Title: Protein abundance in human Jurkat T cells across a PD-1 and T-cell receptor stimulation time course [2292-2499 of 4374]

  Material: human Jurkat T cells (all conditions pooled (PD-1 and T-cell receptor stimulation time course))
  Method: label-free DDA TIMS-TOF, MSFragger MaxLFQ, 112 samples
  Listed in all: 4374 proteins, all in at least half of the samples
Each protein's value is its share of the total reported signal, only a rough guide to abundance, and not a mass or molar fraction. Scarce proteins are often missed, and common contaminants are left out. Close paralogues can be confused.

rank,gene,share (ppm),found_in
2292,GOSR2,100,110/112
2293,UROD,100,112/112
2294,PAXX,100,112/112
2295,PDCD2L,100,107/112
2296,ARIH1,100,112/112
2297,TLE3,100,112/112
2298,GID8,100,111/112
2299,PAK1,100,112/112
2300,SIN3A,100,112/112
2301,KIF2A,100,112/112
2302,RPUSD2,100,110/112
2303,FAM98A,100,111/112
2304,TFIP11,100,112/112
2305,IGSF8,100,110/112
2306,MRPL32,100,105/112
2307,STUB1,100,111/112
2308,PSMG2,100,111/112
2309,BDH2,100,112/112
2310,TBK1,100,110/112
2311,LAMTOR5,100,112/112
2312,PMPCA,100,112/112
2313,SEC23IP,100,112/112
2314,PPP1R8,99,112/112
2315,RCN1,99,103/112
2316,TNPO3,99,112/112
2317,CAST,99,93/112
2318,MRPS26,99,95/112
2319,GLYR1,99,112/112
2320,LGALS9,99,112/112
2321,FADD,99,112/112
2322,SH3KBP1,99,112/112
2323,SYMPK,99,112/112
2324,ANKFY1,99,111/112
2325,CYFIP1,99,110/112
2326,MMUT,99,112/112
2327,CHAC2,99,112/112
2328,GLIPR2,99,102/112
2329,CHRAC1,98,105/112
2330,FAH,98,112/112
2331,DDX27,98,112/112
2332,KLC1,98,112/112
2333,MRPL49,98,101/112
2334,CPSF3,98,112/112
2335,MBD1,98,109/112
2336,FASTKD2,98,109/112
2337,ALG5,98,109/112
2338,PBRM1,98,112/112
2339,MOGS,98,109/112
2340,RER1,98,99/112
2341,ZNHIT6,98,105/112
2342,KRI1,98,112/112
2343,QNG1,98,111/112
2344,MAX,98,112/112
2345,CD2AP,98,112/112
2346,ACADS,98,112/112
2347,CDK7,98,105/112
2348,PRRC1,98,110/112
2349,TXN2,98,107/112
2350,EXOSC7,98,111/112
2351,SNAP23,98,112/112
2352,NEK9,98,112/112
2353,PIK3R1,98,112/112
2354,DDX20,97,112/112
2355,AARSD1,97,110/112
2356,RRAGA,97,105/112
2357,ZNF638,97,107/112
2358,PM20D2,97,112/112
2359,NDC1,97,112/112
2360,SCML2,97,110/112
2361,DPM1,97,106/112
2362,EDC3,97,112/112
2363,CHN1,97,108/112
2364,RALY,97,112/112
2365,ELF1,97,112/112
2366,RANBP9,97,112/112
2367,AKAP9,97,111/112
2368,TNPO2,97,110/112
2369,ATAD3B,97,93/112
2370,SINHCAF,97,86/112
2371,AHNAK,97,70/112
2372,PRPF38B,97,102/112
2373,MRPS34,97,112/112
2374,MED24,97,104/112
2375,PDS5B,97,112/112
2376,PYM1,97,112/112
2377,KIF20B,97,93/112
2378,HIF1AN,96,102/112
2379,CTSB,96,112/112
2380,TSG101,96,112/112
2381,LARS2,96,112/112
2382,NECTIN1,96,85/112
2383,TOX,96,112/112
2384,EP300,96,111/112
2385,MVD,96,109/112
2386,KNTC1,96,94/112
2387,QTRT2,96,111/112
2388,RGS10,96,112/112
2389,HLTF,96,112/112
2390,FLYWCH2,96,111/112
2391,GINS3,96,112/112
2392,MRE11,96,112/112
2393,EXOSC5,96,112/112
2394,AP3D1,96,112/112
2395,WDR44,96,108/112
2396,IKZF1,96,112/112
2397,GNL2,96,112/112
2398,MOB4,96,112/112
2399,DDX10,96,112/112
2400,MRPL13,95,107/112
2401,SERPINH1,95,112/112
2402,ZC3H18,95,112/112
2403,INTS13,95,112/112
2404,EPB41L2,95,112/112
2405,TUBGCP2,95,112/112
2406,TSPYL5,95,110/112
2407,DNTTIP2,95,112/112
2408,DDX24,95,112/112
2409,STRN,95,112/112
2410,SSU72,95,112/112
2411,EMC7,95,111/112
2412,DUSP3,95,101/112
2413,ARF6,95,106/112
2414,DUS3L,95,109/112
2415,POFUT1,95,112/112
2416,SEC24B,95,112/112
2417,S100A10,95,112/112
2418,HMGN1,95,112/112
2419,POLR1E,95,107/112
2420,NCKAP1L,95,110/112
2421,GEMIN6,95,101/112
2422,TUBB3,95,112/112
2423,LDLR,95,94/112
2424,RO60,95,112/112
2425,BABAM1,94,112/112
2426,IKZF2,94,112/112
2427,ADD3,94,110/112
2428,HMCES,94,108/112
2429,ZNF143,94,95/112
2430,ADPGK,94,109/112
2431,MRPL48,94,101/112
2432,CLPB,94,112/112
2433,ERAP2,94,104/112
2434,UBL5,94,112/112
2435,CENPF,94,112/112
2436,LIMA1,94,112/112
2437,ACADSB,94,112/112
2438,PFDN5,94,102/112
2439,AK3,94,112/112
2440,CEBPZ,94,112/112
2441,WDR62,94,88/112
2442,WDR70,94,112/112
2443,CD38,94,101/112
2444,SDF2L1,94,112/112
2445,ASH2L,94,108/112
2446,NOL6,94,112/112
2447,GRK3,94,112/112
2448,SCRIB,93,110/112
2449,SIRT5,93,84/112
2450,SMN1,93,112/112
2451,GMPPB,93,112/112
2452,TSSC4,93,101/112
2453,RABGAP1,93,111/112
2454,DHFR,93,112/112
2455,RDH11,93,112/112
2456,UBA3,93,112/112
2457,ORC4,93,111/112
2458,CMC1,93,94/112
2459,PPFIA1,93,111/112
2460,ARFIP1,93,112/112
2461,HAX1,93,104/112
2462,TP53RK,93,112/112
2463,SLC25A10,93,112/112
2464,PIKFYVE,93,108/112
2465,PREPL,92,111/112
2466,GPN1,92,112/112
2467,RNF20,92,112/112
2468,MAP4K1,92,107/112
2469,RCHY1,92,104/112
2470,METTL3,92,106/112
2471,NDUFS6,92,109/112
2472,HMG20A,92,110/112
2473,EXOC4,92,112/112
2474,ITGB1,92,112/112
2475,SELENOI,92,112/112
2476,RUFY1,92,112/112
2477,ICAM2,92,111/112
2478,MCRIP1,91,112/112
2479,NOL10,91,112/112
2480,POP1,91,109/112
2481,ZMPSTE24,91,109/112
2482,AAAS,91,98/112
2483,SUGP2,91,109/112
2484,NDUFA9,91,112/112
2485,GFM1,91,112/112
2486,CMAS,91,112/112
2487,NELFCD,91,112/112
2488,NDRG1,91,112/112
2489,EXOC8,91,102/112
2490,ENDOD1,91,108/112
2491,FXR2,91,110/112
2492,NELFB,91,112/112
2493,GLTP,91,109/112
2494,CHTF18,91,96/112
2495,PALD1,91,98/112
2496,DYNLRB1,91,112/112
2497,TASOR,91,111/112
2498,MAGED2,91,111/112
2499,MSMO1,91,105/112